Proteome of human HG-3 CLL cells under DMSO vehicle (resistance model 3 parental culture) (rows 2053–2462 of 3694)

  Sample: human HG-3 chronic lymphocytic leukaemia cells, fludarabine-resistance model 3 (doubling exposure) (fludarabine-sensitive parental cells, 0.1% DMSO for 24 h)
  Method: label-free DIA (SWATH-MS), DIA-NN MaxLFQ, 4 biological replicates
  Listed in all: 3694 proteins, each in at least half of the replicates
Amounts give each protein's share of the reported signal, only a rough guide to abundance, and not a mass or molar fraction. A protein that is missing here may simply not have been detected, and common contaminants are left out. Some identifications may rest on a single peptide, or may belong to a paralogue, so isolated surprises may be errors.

ACAD9: 79 ppm; DIMT1: 79 ppm; ARPC3: 79 ppm; RABEP1: 79 ppm; STRN: 79 ppm; EXOSC10: 79 ppm; RPUSD2: 79 ppm; LNPK: 79 ppm; SCYL1: 79 ppm; IRGQ: 79 ppm; ENY2: 79 ppm; GTF2E1: 79 ppm; E2F4: 79 ppm; VAT1: 79 ppm; ZNF326: 79 ppm.
GTF3C5: 79 ppm; DOCK8: 78 ppm; STAT3: 78 ppm; EEFSEC: 78 ppm; BCL10: 78 ppm; TXNL4A: 78 ppm; ATP6V0C: 78 ppm; RGS14: 78 ppm; HMGCS1: 78 ppm; DDX24: 78 ppm; PIP4K2A: 78 ppm; TAB1: 78 ppm; JAK1: 78 ppm; SDF2L1: 78 ppm; ATP6V1G1: 78 ppm.
RSRC2: 78 ppm; DIP2B: 78 ppm; PDHA1: 78 ppm; FTSJ3: 77 ppm; MRM1: 77 ppm; DNMT1: 77 ppm; ATG7: 77 ppm; EML3: 77 ppm; TTF2: 77 ppm; TGFB1: 77 ppm; VPS4B: 77 ppm; TRAPPC4: 77 ppm; WDR82: 77 ppm; UBE2A: 77 ppm; ITGB2: 77 ppm.
CNOT11: 77 ppm; PSPH: 76 ppm; IKZF3: 76 ppm; TASOR: 76 ppm; YTHDF2: 76 ppm; RPRD1B: 76 ppm; NIPSNAP3A: 76 ppm; NDUFA6: 76 ppm; RBM15: 76 ppm; YLPM1: 76 ppm; LIMA1: 76 ppm; CCDC43: 76 ppm; PRDX2: 76 ppm; BRK1: 76 ppm; CTNNBL1: 75 ppm.
MRPL11: 75 ppm; MACROD1: 75 ppm; CELF2: 75 ppm; ILK: 75 ppm; URB1: 75 ppm; MON2: 75 ppm; PSD4: 75 ppm; NDUFS4: 75 ppm; ARFIP1: 75 ppm; HDHD5: 75 ppm; SLC4A1AP: 75 ppm; ERI1: 74 ppm; TACC3: 74 ppm; C11orf54: 74 ppm; NFATC2: 74 ppm.
CPSF2: 74 ppm; PBRM1: 74 ppm; DDB2: 74 ppm; OPA3: 74 ppm; SF3B5: 74 ppm; SNRNP27: 74 ppm; ACO1: 73 ppm; MLLT6: 73 ppm; TANK: 73 ppm; PIK3C3: 73 ppm; SKIC3: 73 ppm; STX7: 73 ppm; CCS: 73 ppm; PLCG1: 73 ppm; PMF1: 73 ppm.
TMX4: 73 ppm; TRABD: 73 ppm; ACADS: 73 ppm; CLPB: 72 ppm; CUL5: 72 ppm; CWC27: 72 ppm; IL16: 72 ppm; ADA: 72 ppm; IDH3G: 72 ppm; POFUT1: 72 ppm; NUBP2: 72 ppm; NDUFB7: 72 ppm; TBC1D5: 72 ppm; SNAP29: 72 ppm; DCTN4: 72 ppm.
SLC37A4: 72 ppm; IPO8: 71 ppm; RPS6KA1: 71 ppm; SLK: 71 ppm; INTS7: 71 ppm; DPP7: 71 ppm; RAP1GDS1: 71 ppm; SUCLA2: 71 ppm; PTGES2: 71 ppm; TMX3: 71 ppm; ISG20: 71 ppm; ZW10: 71 ppm; WRNIP1: 71 ppm; CHAMP1: 71 ppm; GBF1: 70 ppm.
LRCH3: 70 ppm; SUN2: 70 ppm; PAPOLA: 70 ppm; ACSF3: 70 ppm; THOC3: 70 ppm; PRPSAP1: 70 ppm; RBBP5: 70 ppm; AFG2A: 70 ppm; MLH1: 70 ppm; FAS: 70 ppm; PIGS: 70 ppm; DHFR: 70 ppm; VPS13C: 70 ppm; TMEM165: 70 ppm; GOLPH3: 70 ppm.
FOXK2: 70 ppm; ADNP: 70 ppm; MRPS18B: 70 ppm; SLAMF6: 70 ppm; SLC16A3: 70 ppm; METTL5: 69 ppm; CYBC1: 69 ppm; SASH3: 69 ppm; IMPDH1: 69 ppm; WASHC3: 69 ppm; HP1BP3: 69 ppm; AAK1: 69 ppm; WDR75: 69 ppm; POLR2F: 69 ppm; C19orf25: 69 ppm.
CYTH1: 69 ppm; NMD3: 69 ppm; HLA-DPA1: 69 ppm; USP15: 69 ppm; PSMD10: 69 ppm; NDUFAF3: 69 ppm; GPX4: 69 ppm; CAST: 69 ppm; PKN1: 69 ppm; CTTN: 69 ppm; GON7: 68 ppm; NUDT16: 68 ppm; KGD4: 68 ppm; UTP20: 68 ppm; NR3C1: 68 ppm.
SNRPC: 68 ppm; LIG3: 68 ppm; NAA35: 68 ppm; TGFBRAP1: 68 ppm; GTF2B: 68 ppm; MED1: 68 ppm; STUB1: 68 ppm; TOM1: 68 ppm; ABI1: 68 ppm; DERA: 68 ppm; URB2: 68 ppm; CDC40: 67 ppm; GPSM3: 67 ppm; POLR2I: 67 ppm; APBB1IP: 67 ppm.
SEPTIN8: 67 ppm; LGMN: 67 ppm; DDX20: 67 ppm; CYFIP1: 67 ppm; SETD1A: 67 ppm; SLC12A2: 67 ppm; TRIR: 67 ppm; CBX3: 67 ppm; ADAM10: 67 ppm; ATOX1: 67 ppm; PUS7: 66 ppm; CYLD: 66 ppm; TRIM26: 66 ppm; PURB: 66 ppm; IKBKG: 66 ppm.
ROCK1: 66 ppm; STOM: 66 ppm; MTX1: 66 ppm; POLR3A: 66 ppm; AP1G2: 66 ppm; STX8: 66 ppm; HSBP1: 66 ppm; DIS3L2: 66 ppm; SRC: 65 ppm; EIF2S3: 65 ppm; ZC3H4: 65 ppm; SAP30BP: 65 ppm; WDR74: 65 ppm; TRUB1: 65 ppm; PRIM1: 65 ppm.
TMEM11: 65 ppm; CD63: 65 ppm; SLC30A7: 65 ppm; COMMD3: 65 ppm; STING1: 65 ppm; PDK1: 65 ppm; TOE1: 65 ppm; DDX51: 65 ppm; JUNB: 65 ppm; TIMM22: 65 ppm; FKBP11: 65 ppm; IFT25: 65 ppm; PPIG: 65 ppm; EIF4EBP1: 65 ppm; GORASP2: 65 ppm.
KIF22: 65 ppm; ADPRS: 64 ppm; TACC1: 64 ppm; FMR1: 64 ppm; HM13: 64 ppm; MRPL43: 64 ppm; ACAP1: 64 ppm; BUD31: 64 ppm; BCL2: 64 ppm; MARCKSL1: 64 ppm; CHDH: 64 ppm; GEMIN5: 64 ppm; ARFGAP3: 64 ppm; PRPF4: 64 ppm; DHODH: 64 ppm.
ABRACL: 64 ppm; CC2D1A: 64 ppm; DARS2: 64 ppm; MRPS14: 64 ppm; SHMT1: 64 ppm; POP1: 64 ppm; HBS1L: 64 ppm; RBM22: 64 ppm; DDI2: 64 ppm; PIK3R4: 63 ppm; TRAFD1: 63 ppm; CCDC47: 63 ppm; TTC28: 63 ppm; MRPS15: 63 ppm; PIGK: 63 ppm.
NDUFS6: 63 ppm; DCAF1: 63 ppm; SEC24B: 63 ppm; WDR11: 63 ppm; TFCP2: 63 ppm; DHX8: 63 ppm; BRI3BP: 63 ppm; EMC2: 63 ppm; UVRAG: 63 ppm; COQ3: 63 ppm; SAR1B: 62 ppm; MRPL16: 62 ppm; TMX2: 62 ppm; LRWD1: 62 ppm; EBP: 62 ppm.
CMSS1: 62 ppm; ACAD8: 62 ppm; PPP1R9B: 62 ppm; IGF2R: 62 ppm; ERCC2: 62 ppm; POLR3C: 62 ppm; TRIP12: 62 ppm; KLC1: 62 ppm; TBK1: 62 ppm; RP2: 62 ppm; CSNK1D: 62 ppm; RSL1D1: 62 ppm; BMP2K: 62 ppm; HK2: 62 ppm; PRP4K: 62 ppm.
MLF2: 62 ppm; WDR46: 62 ppm; BRIX1: 61 ppm; METAP1: 61 ppm; RBM4: 61 ppm; CMAS: 61 ppm; PAK1IP1: 61 ppm; CYB5B: 61 ppm; PLEKHO2: 61 ppm; CCDC86: 61 ppm; UBQLN1: 61 ppm; PITRM1: 61 ppm; PAIP1: 61 ppm; PATL1: 61 ppm; CCDC22: 61 ppm.
NFYA: 61 ppm; GOLGA3: 60 ppm; CDC23: 60 ppm; PDPR: 60 ppm; TBRG4: 60 ppm; WDR4: 60 ppm; PEX3: 60 ppm; DCUN1D1: 60 ppm; THG1L: 60 ppm; TMSB10: 60 ppm; UBE4A: 60 ppm; SLC25A11: 60 ppm; POLR2C: 60 ppm; SSU72: 60 ppm; RABGEF1: 60 ppm.
XRCC1: 60 ppm; COPS6: 60 ppm; EIF1AD: 60 ppm; IWS1: 59 ppm; NFKBIA: 59 ppm; VPS11: 59 ppm; MOB2: 59 ppm; PPP4R3A: 59 ppm; TMED9: 59 ppm; NUDT16L1: 59 ppm; EDC3: 59 ppm; GEMIN4: 59 ppm; CBL: 59 ppm; GADD45GIP1: 59 ppm; POLD3: 59 ppm.
NOP14: 59 ppm; ENOPH1: 59 ppm; RTF2: 59 ppm; NSMCE1: 58 ppm; MOV10: 58 ppm; LEMD3: 58 ppm; CARMIL2: 58 ppm; DYNC1I2: 58 ppm; TJP2: 58 ppm; ISG15: 58 ppm; PSME4: 58 ppm; SZRD1: 58 ppm; ARMC6: 58 ppm; ANAPC4: 58 ppm; MRPL40: 58 ppm.
EXOSC8: 58 ppm; STAG1: 58 ppm; YTHDC2: 58 ppm; THNSL1: 58 ppm; ATAD1: 58 ppm; FAM107B: 58 ppm; GSKIP: 58 ppm; NIPBL: 58 ppm; GTF3C4: 57 ppm; ATAD2: 57 ppm; MIF: 57 ppm; ISOC1: 57 ppm; POLR2G: 57 ppm; PSMF1: 57 ppm; NIF3L1: 57 ppm.
NQO1: 57 ppm; ARMC1: 57 ppm; ARHGAP18: 57 ppm; NUFIP2: 57 ppm; ANKFY1: 57 ppm; BAZ1B: 57 ppm; RWDD4: 57 ppm; WASHC5: 57 ppm; RNASEH2C: 57 ppm; SNRPD1: 57 ppm; DNAJC13: 57 ppm; EMC4: 57 ppm; HNRNPLL: 57 ppm; CCDC25: 57 ppm; MTPAP: 57 ppm.
SMARCC1: 57 ppm; SYNE3: 57 ppm; UPF2: 57 ppm; DUSP12: 57 ppm; COX20: 57 ppm; NDUFB9: 57 ppm; BTAF1: 57 ppm; NBEAL2: 57 ppm; TXNDC12: 56 ppm; CSNK1A1: 56 ppm; RAB3GAP1: 56 ppm; DPP9: 56 ppm; GPN1: 56 ppm; GMIP: 56 ppm; PSME3IP1: 56 ppm.
ATP6V0D1: 56 ppm; OTUD6B: 56 ppm; LCLAT1: 56 ppm; PTGR3: 56 ppm; CHMP7: 56 ppm; WDHD1: 56 ppm; ERGIC3: 56 ppm; SMARCA4: 56 ppm; ARMCX3: 56 ppm; ABCB7: 56 ppm; EPS15: 56 ppm; ARIH1: 55 ppm; MECR: 55 ppm; ITGAL: 55 ppm; SNX27: 55 ppm.
POLR1F: 55 ppm; BNIP1: 55 ppm; PAXBP1: 55 ppm; GMPR2: 55 ppm; MTX2: 55 ppm.